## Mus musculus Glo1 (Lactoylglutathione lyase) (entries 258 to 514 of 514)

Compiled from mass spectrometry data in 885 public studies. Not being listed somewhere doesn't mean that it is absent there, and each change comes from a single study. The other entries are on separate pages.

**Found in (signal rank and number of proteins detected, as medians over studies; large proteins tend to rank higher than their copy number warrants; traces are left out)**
LLC cells	#1400 of 5500 (1 study)
natural killer cells	#1200 of 4600 (2 studies, 750 to 1700)
liver endothelial cells	#1200 of 4100 (1 study)
EpH4 cells	#790 of 1800 (1 study)
intestinal epithelial cells	#1600 of 7300 (1 study)
immortalized macrophages	#1300 of 4900 (1 study)
morula	#1100 of 3300 (3 studies, 810 to 1200)
Renca cells	#580 of 920 (1 study)
cortical projection neurons	#730 of 1400 (1 study)
embryo head	#1700 of 7400 (1 study)
inhibitory forebrain neurons	#1200 of 3800 (1 study)
synovial fluid	#870 of 2000 (1 study)
trachea	#710 of 1300 (1 study)
oocytes	#1100 of 2800 (6 studies, 340 to 1400)
small intestine epithelium	#1300 of 4200 (2 studies, 950 to 1700)
T-cell blasts	#1300 of 4100 (1 study)
lymph node T cells	#1700 of 7000 (1 study)
peritoneal exudate cells	#1400 of 4700 (1 study)
RIL-175 cells	#900 of 1900 (1 study)
oocytes and preimplantation embryos	#1100 of 2600 (1 study)
tail tendon	#1000 of 2300 (1 study)
brain endothelial cells	#1500 of 4900 (4 studies, 110 to 2300)
pre-B cells	#1200 of 3000 (2 studies, 200 to 2100)
mixed forebrain culture	#1200 of 3300 (1 study)
ileum (Mus musculus with Schistosoma mansoni)	#710 of 1100 (1 study)
lung adenocarcinoma cells	#1600 of 5500 (1 study)
mIMCD-3 cells	#1500 of 5100 (2 studies, 1000 to 2000)
primary myoblasts	#1600 of 5000 (2 studies, 540 to 2600)
bone marrow-derived macrophages	#1600 of 5100 (11 studies, middle half 1200 to 1700)
alveolar macrophages	#1400 of 4000 (1 study)
Pfa1 embryonic fibroblasts	#1200 of 2800 (1 study)
colon epithelial cells	#1600 of 4700 (5 studies, 1200 to 2200)
germinal vesicle oocytes	#1400 of 3800 (2 studies, 760 to 2100)
Th17 cells	#1600 of 4600 (2 studies, 950 to 2200)
8-cell embryo	#1100 of 2400 (3 studies, 830 to 1600)
cortical GFP-negative cells	#1500 of 3900 (2 studies, 1100 to 1900)
KPK cells	#1400 of 3700 (1 study)
round spermatids	#1900 of 6100 (2 studies, 1600 to 2100)
kidney medullary cells	#1500 of 4200 (1 study)
colon crypt stem cells	#960 of 1600 (1 study)
colon absorptive progenitor cells	#980 of 1600 (1 study)
ventral mesencephalon	#930 of 1500 (1 study)
nucleus pulposus	#1600 of 4300 (1 study)
bone marrow pro/pre-B cells	#1600 of 4200 (1 study)
primary neurons	#2400 of 9200 (1 study)
liver-recruited macrophages	#1700 of 4600 (1 study)
1-cell embryo	#1100 of 2000 (2 studies, 710 to 1600)
medial forebrain bundle	#980 of 1500 (1 study)
full-grown oocytes	#1400 of 3200 (2 studies, 1400 to 1500)
RAW264.7 cells (Mus musculus with Streptococcus suis)	#1400 of 2800 (1 study)
superior mesenteric artery	#1300 of 2400 (1 study)
2-cell embryo	#1100 of 1800 (2 studies, 890 to 1400)
BMA3.1A7 cells	#2000 of 5500 (1 study)
Y1 cells	#1500 of 3400 (1 study)
caudate putamen	#1000 of 1500 (1 study)
MutuDC cells	#2200 of 6400 (1 study)
Hoxb8-derived neutrophils	#1700 of 3900 (1 study)
tenocytes	#2200 of 6200 (1 study)
cortical thymic epithelial cells	#1600 of 2900 (1 study)
spinal cord macrophages	#2700 of 8400 (1 study)
blastocyst	#2000 of 4400 (3 studies, 490 to 2100)
bone marrow-derived macrophages (Mus musculus with Mycobacterium avium)	#1400 of 2100 (1 study)
MIN6 cells	#2300 of 5600 (2 studies, 1200 to 3400)
NSC-34 cells	#2400 of 6300 (1 study)
lung neutrophils	#2000 of 4000 (2 studies, 1100 to 2800)
forebrain excitatory neurons	#2100 of 4700 (1 study)
N9 microglia	#2600 of 6300 (1 study)
bone marrow-derived dendritic cells (Mus musculus with Murine coronavirus)	#1700 of 2600 (1 study)
ML-1 cells	#3000 of 7000 (1 study)
induced regulatory T cells	#2200 of 3800 (1 study)
hematopoietic progenitor cells	#3000 of 6600 (1 study)
naive CD8+ T cells	#2500 of 4700 (2 studies, 2300 to 2800)
colon epithelium (Mus musculus with Citrobacter rodentium)	#3000 of 6300 (1 study)
KP-1 cells	#2300 of 3600 (1 study)
mini-oocytes	#3200 of 6000 (1 study)
MH22a cells	#3300 of 6300 (1 study)
gastric epithelial cells	#2700 of 4400 (1 study)
blood myeloid cells	#3300 of 6000 (1 study)
mammary xenograft tumor (Homo sapiens with Mus musculus)	#5500 of 8100 (1 study)

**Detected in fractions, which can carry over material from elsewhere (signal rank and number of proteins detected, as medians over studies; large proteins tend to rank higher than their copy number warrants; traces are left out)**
retina photoreceptor segments, photoreceptor segments	#65 of 3000 (1 study)
retina outer nuclear layer, outer nuclear layer	#68 of 3200 (1 study)
hippocampus, cytosol	#200 of 7800 (1 study)
cerebral cortex, cytosol	#250 of 8200 (1 study)
primary hepatocytes, culture medium	#160 of 2900 (1 study)
mesothelial cells, cytosol	#190 of 4200 (1 study)
liver, nuclear extract	#240 of 6500 (1 study)
hippocampus, soluble fraction	#120 of 1500 (1 study)
small intestinal epithelial cells, cytosol	#220 of 4900 (1 study)
hepatocytes, culture medium	#120 of 1400 (1 study)
striatum, synaptosomes	#290 of 7800 (1 study)
kidney, nuclear extract	#310 of 7200 (1 study)
liver, cytoplasm	#300 of 6600 (1 study)
lung, nuclear extract	#330 of 7400 (1 study)
skeletal muscle, soluble fraction	#240 of 3100 (1 study)
cancer-associated fibroblasts, culture medium	#260 of 3400 (1 study)
gonadal white adipocytes, culture medium	#400 of 6900 (1 study)
triceps brachii muscle, soluble fraction	#130 of 720 (1 study)
brain, peptide fraction (molecular weight cut-off filtrate)	#120 of 630 (1 study)
embryonic fibroblasts, culture medium	#260 of 2300 (2 studies, 63 to 460)
stem cells, chromatin	#380 of 4300 (1 study)
Melan-A cells, extracellular vesicles	#180 of 830 (1 study)
brain endothelial cells, culture medium	#270 of 2000 (1 study)
embryonic stem cells, cytosol	#360 of 3300 (1 study)
cerebral cortex, synaptosomes	#580 of 8100 (1 study)
striatum, extracellular vesicles	#190 of 790 (1 study)
brain microvessels, microvascular fragments	#640 of 9100 (1 study)
brain and spinal cord, myelin	#460 of 4400 (1 study)
C2C12 myotubes, culture medium	#240 of 1200 (1 study)
astrocytes, culture medium	#410 of 3400 (1 study)
inferior colliculus, synaptosome-enriched P2 fraction	#490 of 4700 (1 study)
hippocampus, P2 membrane fraction	#390 of 2900 (1 study)
C2C12 cells, cytoplasm	#600 of 6900 (1 study)
Tm1 cells, culture medium	#220 of 940 (1 study)
MIN6 cells, culture medium	#260 of 1100 (1 study)
dental epithelium, nucleus	#370 of 2000 (1 study)
liver, extracellular vesicles	#310 of 1400 (1 study)
Melan-a cells, culture medium	#250 of 850 (1 study)
synaptosomes	#470 of 3000 (1 study)
embryonic fibroblasts, cytoplasm	#380 of 2000 (1 study)
embryonic stem cells, nucleus	#560 of 4200 (1 study)
hippocampus, synaptosomes	#560 of 4000 (4 studies, 450 to 760)
retina, membranes	#570 of 4200 (1 study)
lung, soluble fraction	#390 of 1900 (1 study)
brain, extracellular vesicles	#420 of 2100 (3 studies, 250 to 780)
bone marrow, cytoplasm	#780 of 7300 (1 study)
brain, synaptoneurosomes	#600 of 4300 (1 study)
brain, synaptic vesicles	#530 of 3100 (1 study)
cortical cultures, culture medium	#470 of 2500 (1 study)
cortical cultures, culture medium (Mus musculus with Human alphaherpesvirus 1)	#480 of 2600 (1 study)
liver, post-nuclear supernatant	#590 of 3800 (1 study)
striatum synaptosomes, synaptosomes	#490 of 2500 (1 study)
dermal microvascular endothelial cells, extracellular vesicles	#560 of 3300 (1 study)
reprogrammed hepatocytes, culture medium	#410 of 1700 (1 study)
T-cell blasts, exosomes	#560 of 3100 (1 study)
bone marrow neutrophils, neutrophil extracellular traps (Mus musculus with SFTS virus)	#670 of 4200 (1 study)
brain, mitochondria	#510 of 2400 (3 studies, 440 to 660)
liver, mitochondria	#530 of 2500 (2 studies, 510 to 560)
gastrocnemius muscle, soluble fraction	#710 of 4300 (1 study)
hepatic stellate cells, cytosol	#610 of 3100 (1 study)
9091 pancreatic cancer cells, culture medium	#590 of 2700 (1 study)
cortical neurons, membranes	#530 of 1900 (1 study)
pancreatic cancer cells, culture medium	#640 of 2800 (1 study)
cortical neuron soma, soma	#970 of 5800 (1 study)
bone marrow neutrophils, neutrophil extracellular traps	#870 of 4600 (1 study)
MH-S cells, extracellular vesicles	#840 of 4300 (1 study)
lung, insoluble fraction	#570 of 2000 (1 study)
T-cell blasts, T-cell immunological synaptosomes	#750 of 3300 (1 study)
primary myoblasts, cytoplasm	#840 of 3800 (1 study)
brain endothelial cells, extracellular vesicles	#990 of 4900 (1 study)
8661 pancreatic cancer cells, culture medium	#730 of 2600 (1 study)
cortical neuron neurites, neurites	#960 of 4500 (1 study)
iKras PDAC cells, OOPS organic phase	#780 of 2800 (1 study)
frontal cortex, synaptosomes	#820 of 2800 (1 study)
liver, membranes	#1000 of 3500 (1 study)
cerebral cortex, synaptoneurosomes	#2200 of 8600 (1 study)

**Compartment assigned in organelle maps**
cytosol	kidney, liver, tibialis anterior muscle, E14TG2a cells

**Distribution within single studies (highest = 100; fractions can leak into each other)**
podocytes 100, glomerular endothelial cells 24, mesangial cells 21
liver 100, skeletal muscle 91, cerebellum 50, kidney 46, down to spleen 36
liver 100, brain 39, kidney 29
thymus 100, spleen 78, kidney 38, lung 26
late 2-cell embryo 100, MII oocytes 88, 4-cell embryo 84, 8-cell embryo 80, down to blastocyst 39
skeletal muscle 100, muscle-tendon junction 86, tendon 49
liver 100, brain 31, kidney 26
skeletal muscle 100, liver 85, heart 51, brain 32, down to small intestine 5
dorsal spinal cord 100, dorsal root ganglion 67, sciatic nerve 61, paw skin 33
fractions of neural stem cells: cytosol 100, whole 44, nucleus 5
fractions of 4T1 cells: large extracellular vesicles 100, blebbisomes 90, 2800 g pellet 77, small extracellular vesicles 58, down to motile vesicles 46

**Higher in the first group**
trametinib plus nintedanib (3 days) vs untreated — secreted proteins in concentrated culture supernatant of mouse 9091 pancreatic cancer cells — 2.1-fold (n=3)
trametinib plus nintedanib (7 days) vs untreated — secreted proteins in concentrated culture supernatant of mouse 9091 pancreatic cancer cells — 2.3-fold (n=3)
rapamycin vs no rapamycin, both with anti-IgM + anti-CD40 + IL-4 — primary B cells from mouse lymph nodes, activated in culture — 1.6-fold (n=3)
5 days after Trypanosoma brucei brucei infection vs before infection, in control Black mice — blood plasma of C57BL/6 (Black) mice — 3.4-fold (n=4)
5 days after Trypanosoma brucei brucei infection vs before infection, in haptoglobin-knockout mice — blood plasma of haptoglobin-knockout mice — 3.6-fold (n=4)
4 weeks vs 1 week of age — brain of C57BL/6J mice — 1.9-fold (n=9)
day 3 vs day 0 of reprogramming, wild-type — mouse embryonic fibroblasts and early iPSC colonies during reprogramming with Yamanaka factors — 2-fold (n=3)
day 3 vs day 0 of reprogramming, CYLD-deficient — mouse embryonic fibroblasts and early iPSC colonies during reprogramming with Yamanaka factors — 1.9-fold (n=3)
cycloheximide (12 h) vs untreated (12 h) — cultured early preimplantation embryos of mice — 1.8-fold (n=2)
3xTg-AD vs non-transgenic, both vehicle-treated, at circadian time CT14 — hippocampal tissue of adult mice — 1.7-fold (n=4)
differentiated enterocyte-like state (Wnt inhibition with IWP-2) vs crypt-like state (Wnt stimulation with CHIR99021) — mini-gut organoids grown from mouse Lgr5+ intestinal stem cells in Matrigel — 1.7-fold (n=3)
differentiated (Wnt inhibition, IWP-2) vs crypt-like (Wnt stimulation, CHIR99021) — mini-gut organoids grown in Matrigel from mouse Lgr5+ intestinal stem cells — 1.7-fold (n=3)
4 weeks vs 1 week of age — kidney of C57BL/6J mice — 1.6-fold (n=10)
postnatal day 1 vs embryonic day 15.5, wild type — whole lenses of postnatal day 1 C57BL/6J mice vs whole lenses of embryonic day 15.5 C57BL/6J mice — 1.6-fold (n=3)
postnatal day 30 vs postnatal day 1, wild type — whole lenses of postnatal day 30 C57BL/6J mice vs whole lenses of postnatal day 1 C57BL/6J mice — 1.4-fold (n=3)
NPLC0393 vs no NPLC0393, both with CCl4 — liver of male C57BL/6 mice — 2-fold (n=3)
4 weeks vs 1 week of age — liver of C57BL/6J mice — 2.5-fold (n=10)
IgE and IL-4 vs untreated — cultured primary mouse mast cells — 1.5-fold (n=4)
IL-4 and IL-33 vs untreated — cultured primary mouse mast cells — 1.7-fold (n=4)
IgE, IL-4 and IL-33 vs untreated — cultured primary mouse mast cells — 1.8-fold (n=4)
day 21 vs day 7 of osteogenic differentiation — matrix vesicles isolated from extracellular matrix of MC3T3-E1 mouse osteoblast cultures — 2.5-fold (n=3)
lean-mouse adipocyte EVs (SEC) vs vehicle — SILAC heavy-labelled mouse MIN6 insulinoma cells — 1.7-fold (n=4)
lean-mouse adipocyte EVs (ultracentrifugation) vs vehicle — SILAC heavy-labelled mouse MIN6 insulinoma cells — 1.8-fold (n=4)
obese-mouse adipocyte EVs (ultracentrifugation) vs vehicle — SILAC heavy-labelled mouse MIN6 insulinoma cells — 2-fold (n=4)
human aromatase overexpression (AROM+) vs wild type — testis of 11-month-old male mice — 1.7-fold (n=3)

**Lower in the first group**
high-fat diet vs regular chow diet, 6 months — aorta of Ldlr-deficient mice — 1.8-fold (n=4)
activated vs naive — primary B cells from mouse lymph nodes — 2.4-fold (n=3)
LPS and IL-4 (24 h) vs naive — CD19+ B cells sorted from lymph nodes of adult C57BL/6 mice — 1.5-fold (n=3)
anti-CD40 + IL-4 (40 h) vs naive — B cells purified from lymph nodes of adult C57BL/6 mice — 2.6-fold (n=3)
anti-IgM (40 h) vs naive — B cells purified from lymph nodes of adult C57BL/6 mice — 1.6-fold (n=3)
anti-IgM + anti-CD40 (40 h) vs naive — B cells purified from lymph nodes of adult C57BL/6 mice — 1.8-fold (n=3)
anti-IgM + anti-CD40 + IL-4 (40 h) vs naive — B cells purified from lymph nodes of adult C57BL/6 mice — 2-fold (n=3)
anti-IgM + IL-4 (40 h) vs naive — B cells purified from lymph nodes of adult C57BL/6 mice — 2.4-fold (n=3)
CD3/CD28 activation for 24 h vs non-stimulated, empty vector — primary CD4+ T cells from mice transduced with an empty vector — 1.6-fold (n=4)
CD3/CD28 stimulation for 48 h vs not stimulated, Foxk1 knockout — CD8+ T cells from wild-type mice — 2.7-fold (n=4)
wild-type C. rodentium-attached cells (6 dpi) vs uninfected — EpCAM+ colonic epithelial cells sorted from distal colon of C57BL/6 mice — 2.4-fold (n=3)
CRM12 C. rodentium-attached cells (6 dpi) vs uninfected — EpCAM+ colonic epithelial cells sorted from distal colon of C57BL/6 mice — 2.3-fold (n=3)
C. rodentium-attached vs non-attached cells, CRM12 infection at 6 dpi — EpCAM+ colonic epithelial cells sorted from distal colon of C57BL/6 mice — 1.6-fold (n=3)
lysolecithin lesion at 7 dpi vs no injection — corpus callosum of mice — 1.5-fold (n=4)
CYLD-deficient vs wild-type, day 3 of reprogramming — mouse embryonic fibroblasts and early iPSC colonies during reprogramming with Yamanaka factors — 2.2-fold (n=3)
CYLD-deficient vs wild-type, day 4 of reprogramming — mouse embryonic fibroblasts and early iPSC colonies during reprogramming with Yamanaka factors — 3.2-fold (n=3)
4 weeks high-fat diet then 4 weeks chow vs 8 weeks regular chow — epididymal visceral white adipose tissue of mice — 2.3-fold (n=5)
COX10 knockout vs wild type — gastrocnemius muscle of adult male mice — 2.1-fold (n=3)
cardiac-specific Cox10 knockout vs wild type — heart of young mice — 1.5-fold (n=5)
day 4 neutrophils vs day 0 progenitors, control cells — neutrophils differentiated from mouse Hoxb8 cells for 4 days vs mouse Hoxb8 cell-derived progenitors, before differentiation — 2.1-fold (n=3)
wild-type Citrobacter rodentium infection vs uninfected — intestinal epithelial cells isolated from the colon of mice — 2-fold (n=2)
DEN-induced tumor vs saline-treated liver — mitochondria isolated from liver of adult C3H/HeJ mice — 3.5-fold (n=8)
DEN-induced tumor vs nontumor tissue of DEN-treated mice — mitochondria isolated from liver of adult C3H/HeJ mice — 1.7-fold (n=9)
Apc/Smad4 intestinal cancer cachexia vs wild-type littermates, males — liver of C57BL/6N-background mice — 1.3-fold (n=2)
SEKI melanoma xenograft cachexia vs tumour-free controls, males — liver of BALB/c nude mice — 1.4-fold (n=2)
CDAHFD vs regular chow — liver of mice — 1.5-fold (n=6)
CCl4 vs olive oil control — liver of male C57BL/6 mice — 1.9-fold (n=3)
MYC-driven hepatocellular carcinoma (MYC on) vs normal liver (MYC off) — liver of LAP-tTA/tetO-MYC mice — 9.6-fold (n=9)
advanced NASH (fibrotic) vs normal — liver of mice — 1.5-fold (n=8)
liver-specific Lonp1 knockout vs wild type — liver of mice — 5.8-fold (n=3)
cold (5 °C) vs thermoneutral (30 °C), 3 weeks — liver of male C57BL/6J mice — 1.5-fold (n=8)
long-acting glucagon analogue vs vehicle, chow diet — liver of mice — 1.7-fold (n=4)
4F mini-oocytes (day 21) vs in vivo fully grown oocytes — oocyte-like cells (mini-oocytes) induced in culture from mouse embryonic stem cells vs fully grown oocytes collected from ovaries of mice — 4.1-fold (n=3)
24 h activation with anti-CD3/CD28 vs resting, young mice — naive CD4+ T cells purified from spleens of mice — 1.8-fold (n=3)
cycloheximide vs control — mouse NIH/3T3 fibroblasts — 1.6-fold (n=4)
postnatal day 5 vs day 2 — oocytes isolated from mouse ovaries — 2.2-fold (n=6)
Pkp2 conditional knockout vs control — right ventricle of mice — 1.5-fold (n=5)
activated (CD11a-positive) vs control (CD11a-negative) CD4+ T cells, in wild-type mice — flow-sorted splenic CD4+ T cells from Plasmodium chabaudi-infected mice at day 6 of infection — 1.9-fold (n=3)
activated (CD11a-positive) vs control (CD11a-negative) CD4+ T cells, in P2rx7 knockout mice — flow-sorted splenic CD4+ T cells from Plasmodium chabaudi-infected mice at day 6 of infection — 1.9-fold (n=3)
exercise training vs sedentary — triceps muscle of mice — 1.6-fold (n=5)

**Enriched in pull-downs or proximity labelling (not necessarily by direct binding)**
astrocyte TurboID pull-down vs tdTomato control pull-down, both PBS-injected — streptavidin pull-downs of biotinylated proteins from cortex of adult mice with astrocyte-specific AAV expression — 3.8-fold (n=3)
astrocyte TurboID pull-down vs tdTomato control pull-down, both LPS-injected — streptavidin pull-downs of biotinylated proteins from cortex of adult mice with astrocyte-specific AAV expression — 7.2-fold (n=3)
doxycycline-induced V2 complementation vs no doxycycline — BiCAP GFP-trap pull-downs of FAM134B1-Venus fragment complexes from C2C12 myotubes — 3.9-fold (n=4)
TMEM192-3xHA anti-HA LysoIP vs untagged background, cells without human APOE — anti-HA lysosome immunoprecipitates from mouse Neuro-2a neuroblastoma cells — 8.8-fold (n=3)
TMEM192-3xHA anti-HA LysoIP vs untagged background, cells expressing human APOE3 — anti-HA lysosome immunoprecipitates from mouse Neuro-2a neuroblastoma cells — 26-fold (n=3)

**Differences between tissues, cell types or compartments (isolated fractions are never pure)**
MoVes vs large EVs — extracellular vesicles from mouse 4T1 breast cancer cells — 2.4-fold lower (n=3)
brain capillary fraction vs whole brain lysate — Mus musculus — 3.9-fold lower (n=4)
isolated brain endothelial cells vs full brain tissue — Mus musculus — 1.7-fold lower (n=4)
nuclear extract vs cytosolic fraction — fractions of E14 mouse embryonic stem cells — 4.8-fold lower (n=2)
kidney vs liver, ZT10 — Mus musculus nuclear extract — 4.4-fold lower (n=3)
liver vs kidney — Mus musculus — 2.1-fold higher (n=4)
liver vs brain — Mus musculus — 2.5-fold higher (n=2)
liver vs brain — Mus musculus — 3.2-fold higher (n=2)
lung vs liver — Mus musculus membranes — quantified only in Liver untreated (n=3)
lung vs liver, ZT10 — Mus musculus nuclear extract — 3.4-fold lower (n=3)
nucleus vs whole cell input — mouse neural stem cells — 9-fold lower (n=4)
nucleus vs cytosol — mouse neural stem cells — 21-fold lower (n=4)
sorted mast cells vs total peritoneal exudate cells — Mus musculus — 2-fold higher (n=6)
podocytes vs endothelial cells — Mus musculus — 2.8-fold higher (n=5)
epithelial cell-enriched fraction vs whole jejunum tissue — Mus musculus — 1.9-fold lower (n=9)
TIS vs parental cell lysate — Mus musculus T-cell blasts — 1.9-fold higher (n=3)
exosomes vs parental cell lysate — Mus musculus T-cell blasts — 7.3-fold higher (n=3)
TIS vs parental cell lysate — Mus musculus T-cell blasts — 4.9-fold higher (n=3)
tendon vs central muscle — soleus muscle of mice, dissected into parts — 2-fold lower (n=4)
tendon vs muscle-tendon junction — soleus muscle of mice, dissected into parts — 1.8-fold lower (n=4)